Title: IQM4 – IQ domain-containing protein IQM4 in Arabidopsis thaliana [O64851]

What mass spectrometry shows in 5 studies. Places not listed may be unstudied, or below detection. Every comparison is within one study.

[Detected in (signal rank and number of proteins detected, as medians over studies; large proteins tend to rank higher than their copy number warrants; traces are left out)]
  root — no. 2700 of 6100 (2 studies, 1900 to 3600)
  whole plant — no. 6000 of 10000 (1 study)

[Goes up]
  leaves of mature rosette of Arabidopsis thaliana; ciaf1-1 mutant vs wild type Col-0: 1.3-fold (n=2)
  Arabidopsis thaliana plants; nitrogen starvation vs control with nitrogen, in atg5 knockout: quantified only in atg5 N starvation (n=4)
  Arabidopsis thaliana plants; nitrogen starvation vs control with nitrogen, in atg7 knockout: 3.3-fold (n=4)
  Arabidopsis thaliana plants; nitrogen starvation vs control with nitrogen, in atg8 nine-gene mutant: 2.5-fold (n=4)